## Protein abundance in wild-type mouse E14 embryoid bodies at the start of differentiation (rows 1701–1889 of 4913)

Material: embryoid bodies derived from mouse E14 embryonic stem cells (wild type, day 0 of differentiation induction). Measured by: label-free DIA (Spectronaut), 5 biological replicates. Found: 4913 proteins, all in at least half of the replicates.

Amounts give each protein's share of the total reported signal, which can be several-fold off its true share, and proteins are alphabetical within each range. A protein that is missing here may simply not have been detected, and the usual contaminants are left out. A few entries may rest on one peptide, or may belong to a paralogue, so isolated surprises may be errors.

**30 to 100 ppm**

| gene | name |
| --- | --- |
| Acads | Short-chain specific acyl-CoA dehydrogenase, mitochondrial |
| Acot9 | Acyl-coenzyme A thioesterase 9, mitochondrial |
| Ago2 | Protein argonaute-2 |
| Agps | Alkyldihydroxyacetonephosphate synthase, peroxisomal |
| Aip | AH receptor-interacting protein |
| Anln | Anillin |
| Aqr | RNA helicase aquarius |
| Arhgef2 | Rho guanine nucleotide exchange factor 2 |
| Arl2 | ADP-ribosylation factor-like protein 2 |
| Arl8a | ADP-ribosylation factor-like protein 8A |
| Arpc1b | Actin-related protein 2/3 complex subunit 1B |
| Arpc5 | Actin-related protein 2/3 complex subunit 5 |
| Atm | Serine-protein kinase ATM |
| Atp12a | Potassium-transporting ATPase alpha chain 2 |
| Atp6v1c1 | V-type proton ATPase subunit C 1 |
| Atrx | Transcriptional regulator ATRX |
| Bdh1 | D-beta-hydroxybutyrate dehydrogenase, mitochondrial |
| Brd4 | Bromodomain-containing protein 4 |
| Ccs | Copper chaperone for superoxide dismutase |
| Cdc23 | Cell division cycle protein 23 homolog |
| Cdc34 | Ubiquitin-conjugating enzyme E2 R1 |
| Cdk7 | Cyclin-dependent kinase 7 |
| Cebpz | CCAAT/enhancer-binding protein zeta |
| Celf1 | CUGBP Elav-like family member 1 |
| Cep162 | Centrosomal protein of 162 kDa |
| Chchd4 | Mitochondrial intermembrane space import and assembly protein 40 |
| Cip2a | Protein CIP2A |
| Cisd1 | CDGSH iron-sulfur domain-containing protein 1 |
| Cnbp | CCHC-type zinc finger nucleic acid binding protein |
| Cnot9 | CCR4-NOT transcription complex subunit 9 |
| Coa3 | Cytochrome c oxidase assembly factor 3 homolog, mitochondrial |
| Coil | Coilin |
| Comt | Catechol O-methyltransferase |
| Cox7a2 | Cytochrome c oxidase subunit 7A2, mitochondrial |
| Crk | Adapter molecule crk |
| Dctpp1 | dCTP pyrophosphatase 1 |
| Ddi2 | Protein DDI1 homolog 2 |
| Ddx54 | ATP-dependent RNA helicase DDX54 |
| Dhcr7 | 7-dehydrocholesterol reductase |
| Dimt1 | Dimethyladenosine transferase |
| Dnajb1 | DnaJ homolog subfamily B member 1 |
| Dnajb6 | DnaJ homolog subfamily B member 6 |
| Dnm2 | Dynamin-2 |
| Dpf2 | Zinc finger protein ubi-d4 |
| Dst | Dystonin |
| Ebp | 3-beta-hydroxysteroid-Delta(8),Delta(7)-isomerase |
| Eef1e1 | Eukaryotic translation elongation factor 1 epsilon-1 |
| Eloc | Elongin-C |
| Emb | Embigin |
| Ermp1 | Endoplasmic reticulum metallopeptidase 1 |
| Exosc6 | Exosome complex component MTR3 |
| Exosc7 | Exosome complex exonuclease RRP42 |
| Faf1 | FAS-associated factor 1 |
| Fam91a1 | Protein FAM91A1 |
| Fmr1 | Fragile X messenger ribonucleoprotein 1 |
| Gatad2b | Transcriptional repressor p66-beta |
| Gdi1 | Rab GDP dissociation inhibitor alpha |
| Gls | Glutaminase kidney isoform, mitochondrial |
| Gnai3 | Guanine nucleotide-binding protein G(i) subunit alpha-3 |
| Gprasp1 | G-protein coupled receptor-associated sorting protein 1 |
| H2ac20/Hist2h2aa1 | Histone H2A type 2-C |
| Hdac6 | Protein deacetylase HDAC6 |
| Hebp1 | Heme-binding protein 1 |
| Hibadh | 3-hydroxyisobutyrate dehydrogenase, mitochondrial |
| Hk1 | Hexokinase-1 |
| Hnrnph2 | Heterogeneous nuclear ribonucleoprotein H2 |
| Hs1bp3 | HCLS1-binding protein 3 |
| Hspbp1 | Hsp70-binding protein 1 |
| Iars2 | Isoleucine--tRNA ligase, mitochondrial |
| Ifitm1 | Interferon-induced transmembrane protein 1 |
| Igf2bp2 | Insulin-like growth factor 2 mRNA-binding protein 2 |
| Imp4 | U3 small nucleolar ribonucleoprotein protein IMP4 |
| Ints3 | Integrator complex subunit 3 |
| Ipo11 | Importin-11 |
| Kif11 | Kinesin-like protein KIF11 |
| Kif22 | Kinesin-like protein KIF22 |
| Lamp2 | Lysosome-associated membrane glycoprotein 2 |
| Llph | Protein LLP homolog |
| Lrrc41 | Leucine-rich repeat-containing protein 41 |
| LRWD1 | Leucine-rich repeat and WD repeat-containing protein 1 |
| Lsg1 | Large subunit GTPase 1 homolog |
| Luc7l | Putative RNA-binding protein Luc7-like 1 |
| Map4k5 | Mitogen-activated protein kinase kinase kinase kinase 5 |
| Map7d2 | MAP7 domain-containing protein 2 |
| Mcmbp | Mini-chromosome maintenance complex-binding protein |
| Mcts1 | Malignant T-cell-amplified sequence 1 |
| Metap2 | Methionine aminopeptidase 2 |
| Morf4l1 | Mortality factor 4-like protein 1 |
| Mrps23 | Small ribosomal subunit protein mS23 |
| Mtap | S-methyl-5'-thioadenosine phosphorylase |
| Mthfd2 | Bifunctional methylenetetrahydrofolate dehydrogenase/cyclohydrolase, mitochondrial |
| Mtr | Methionine synthase |
| Mycbp | c-Myc-binding protein |
| Mydgf | Myeloid-derived growth factor |
| Ncaph | Condensin complex subunit 2 |
| Ndufa13 | NADH dehydrogenase [ubiquinone] 1 alpha subcomplex subunit 13 |
| Ndufb10 | NADH dehydrogenase [ubiquinone] 1 beta subcomplex subunit 10 |
| Ndufs3 | NADH dehydrogenase [ubiquinone] iron-sulfur protein 3, mitochondrial |
| Ndufs6 | NADH dehydrogenase [ubiquinone] iron-sulfur protein 6, mitochondrial |
| Nle1 | Notchless protein homolog 1 |
| Noc4l | Nucleolar complex protein 4 homolog |
| Nomo1 | BOS complex subunit NOMO1 |
| Nudcd1 | NudC domain-containing protein 1 |
| Nudt16l1 | Tudor-interacting repair regulator protein |
| Nufip2 | FMR1-interacting protein NUFIP2 |
| Nup133 | Nuclear pore complex protein Nup133 |
| Nynrin | Protein NYNRIN |
| Oard1 | ADP-ribose glycohydrolase OARD1 |
| Orc1 | Origin recognition complex subunit 1 |
| Osgep | tRNA N6-adenosine threonylcarbamoyltransferase |
| Oxr1 | Oxidation resistance protein 1 |
| Pacsin2 | Protein kinase C and casein kinase substrate in neurons protein 2 |
| Pak1 | Serine/threonine-protein kinase PAK 1 |
| Pald1 | Paladin |
| Pcyox1l | Prenylcysteine oxidase 1-like |
| Pdcd6 | Programmed cell death protein 6 |
| Pdcl3 | Phosducin-like protein 3 |
| Pds5b | Sister chromatid cohesion protein PDS5 homolog B |
| Pgm3 | Phosphoacetylglucosamine mutase |
| Picalm | Phosphatidylinositol-binding clathrin assembly protein |
| Pir | Pirin |
| Plcb3 | 1-phosphatidylinositol 4,5-bisphosphate phosphodiesterase beta-3 |
| Plk1 | Serine/threonine-protein kinase PLK1 |
| Polr1c | DNA-directed RNA polymerases I and III subunit RPAC1 |
| Polr2c | DNA-directed RNA polymerase II subunit RPB3 |
| Polr2i | DNA-directed RNA polymerase II subunit RPB9 |
| Ppie | Peptidyl-prolyl cis-trans isomerase E |
| Ppp5c | Serine/threonine-protein phosphatase 5 |
| Ppp6r3 | Serine/threonine-protein phosphatase 6 regulatory subunit 3 |
| Prc1 | Protein regulator of cytokinesis 1 |
| Prep | Prolyl endopeptidase |
| Prim2 | DNA primase large subunit |
| Pura | Transcriptional activator protein Pur-alpha |
| Pycr3 | Pyrroline-5-carboxylate reductase 3 |
| Q9D937 | Uncharacterized protein C11orf98 homolog |
| Qtrt1 | Queuine tRNA-ribosyltransferase catalytic subunit 1 |
| Rab21 | Ras-related protein Rab-21 |
| Rab9a | Ras-related protein Rab-9A |
| Rabggta | Geranylgeranyl transferase type-2 subunit alpha |
| Rad50 | DNA repair protein RAD50 |
| Rbfox2 | RNA binding protein fox-1 homolog 2 |
| Rbm26 | RNA-binding protein 26 |
| Rbm34 | RNA-binding protein 34 |
| Renbp | N-acylglucosamine 2-epimerase |
| Rheb | GTP-binding protein Rheb |
| Rnaseh2b | Ribonuclease H2 subunit B |
| Rp1 | Oxygen-regulated protein 1 |
| Rpp30 | Ribonuclease P protein subunit p30 |
| Rprd1b | Regulation of nuclear pre-mRNA domain-containing protein 1B |
| Rrp15 | RRP15-like protein |
| Sart1 | U4/U6.U5 tri-snRNP-associated protein 1 |
| Sbds | Ribosome maturation protein SBDS |
| Scaf1 | Splicing factor, arginine/serine-rich 19 |
| Sec22b | Vesicle-trafficking protein SEC22b |
| Sec23a | Protein transport protein Sec23A |
| Sec61g | Protein transport protein Sec61 subunit gamma |
| Sf3a2 | Splicing factor 3A subunit 2 |
| Smpd4 | Sphingomyelin phosphodiesterase 4 |
| Smyd5 | Protein-lysine N-trimethyltransferase SMYD5 |
| Snx12 | Sorting nexin-12 |
| Spcs2 | Signal peptidase complex subunit 2 |
| Ssu72 | RNA polymerase II subunit A C-terminal domain phosphatase SSU72 |
| Stx12 | Syntaxin-12 |
| Syne2 | Nesprin-2 |
| Tbc1d15 | TBC1 domain family member 15 |
| Tcf12 | Transcription factor 12 |
| Tfam | Transcription factor A, mitochondrial |
| Thumpd3 | tRNA (guanine(6)-N(2))-methyltransferase THUMP3 |
| Tigar | Fructose-2,6-bisphosphatase TIGAR |
| Timm8b | Mitochondrial import inner membrane translocase subunit Tim8 B |
| Tmem11 | Transmembrane protein 11, mitochondrial |
| Tmem97 | Sigma intracellular receptor 2 |
| Trappc3 | Trafficking protein particle complex subunit 3 |
| Tubg1 | Tubulin gamma-1 chain |
| Uba3 | NEDD8-activating enzyme E1 catalytic subunit |
| Ube2s | Ubiquitin-conjugating enzyme E2 S |
| Ube2v2 | Ubiquitin-conjugating enzyme E2 variant 2 |
| Ube4b | Ubiquitin conjugation factor E4 B |
| Ubr7 | Putative E3 ubiquitin-protein ligase UBR7 |
| Ubxn7 | UBX domain-containing protein 7 |
| Uck2 | Uridine-cytidine kinase 2 |
| Ufc1 | Ubiquitin-fold modifier-conjugating enzyme 1 |
| Utp14a | U3 small nucleolar RNA-associated protein 14 homolog A |
| Utp15 | U3 small nucleolar RNA-associated protein 15 homolog |
| Vps26a | Vacuolar protein sorting-associated protein 26A |
| Wapl | Wings apart-like protein homolog |
| Wdr3 | WD repeat-containing protein 3 |
| Wdr74 | WD repeat-containing protein 74 |
| Zc3h18 | Zinc finger CCCH domain-containing protein 18 |